Title: Hexose bisphosphate

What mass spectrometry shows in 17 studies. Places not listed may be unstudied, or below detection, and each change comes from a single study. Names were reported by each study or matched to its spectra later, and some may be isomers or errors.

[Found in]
- cultured cells (Bacillus subtilis)  1 study
- head (Drosophila melanogaster)  1 study
- scalp (Homo sapiens)  1 study
- liver (Homo sapiens)  1 study
- blood plasma (Homo sapiens)  1 study
- thyroid (Homo sapiens)  1 study
- red blood cells (Homo sapiens)  1 study
- cortical organoids (Homo sapiens)  1 study
- iPSC-derived cardiomyocytes (Homo sapiens)  1 study
- brain (Mus musculus)  1 study
- hindbrain (Mus musculus)  1 study
- lung (Mus musculus)  1 study
- blood plasma (Mus musculus)  1 study
- Pfa1 cells (Mus musculus)  1 study
- cerebral cortex (Mus musculus)  1 study
- CD4+ T cells (Mus musculus)  1 study
- small cell lung cancer cells (Mus musculus)  1 study

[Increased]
- Th17 conditions vs no added cytokines, wild type [in vitro differentiated CD4+ T cells from wild-type C57BL/6 mice]: 3.4-fold (n=3)
- 0.15 mM MnCl2 vs untreated [Bacillus subtilis yqgC sodA double mutant cells grown in LB]: 1.8-fold (n=3)

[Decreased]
- yqgC sodA mutant vs wild type, both with 0.15 mM MnCl2 [Bacillus subtilis yqgC sodA double mutant cells grown in LB vs Bacillus subtilis CU1065 cells grown in LB]: 1.6-fold (n=3)
- 0.15 mM MnCl2 for 60 min vs untreated, sodA deletion [Bacillus subtilis CU1065 cells grown in LB]: 1.6-fold (n=3)
- 0.15 mM MnCl2 for 60 min vs untreated, yqgC deletion [Bacillus subtilis CU1065 cells grown in LB]: 1.5-fold (n=3)
- ASCL1-high neuroendocrine floaters vs ASCL1-low non-neuroendocrine stickers [small cell lung cancer cells derived from Rb1/Trp53 floxed (RP) mouse tumours]: 2.1-fold (n=10)